## pyrE Orotate phosphoribosyltransferase, Bacteroides thetaiotaomicron

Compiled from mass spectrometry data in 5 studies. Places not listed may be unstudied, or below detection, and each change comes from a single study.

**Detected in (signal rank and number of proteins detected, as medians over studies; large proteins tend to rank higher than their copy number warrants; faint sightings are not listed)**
* cultured cells (Bacteroides thetaiotaomicron with Agathobacter rectalis) [#96 of 2000 (1 study)]
* cultured cells [#140 of 1900 (4 studies, 110 to 240)]

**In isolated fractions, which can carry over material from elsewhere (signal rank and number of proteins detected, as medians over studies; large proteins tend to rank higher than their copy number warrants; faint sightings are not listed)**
* cultured cells, membranes [#640 of 3200 (1 study)]